**phoA (Alkaline phosphatase H), Pseudomonas aeruginosa**

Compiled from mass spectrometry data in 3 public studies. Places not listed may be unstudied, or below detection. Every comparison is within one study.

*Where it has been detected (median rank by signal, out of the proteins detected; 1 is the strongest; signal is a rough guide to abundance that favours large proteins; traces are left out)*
• pellicle biofilm	rank 1100 of 1800 (1 study)

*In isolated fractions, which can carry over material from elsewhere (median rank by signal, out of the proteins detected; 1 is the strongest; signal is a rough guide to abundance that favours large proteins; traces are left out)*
• cultured cells, extracellular vesicles	rank 69 of 1200 (1 study)

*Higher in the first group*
• nutrient-replete growth vs 48 h nitrogen starvation [Pseudomonas aeruginosa UCBPP-PA14 cells in MOPS minimal medium]: 3.4-fold (n=4)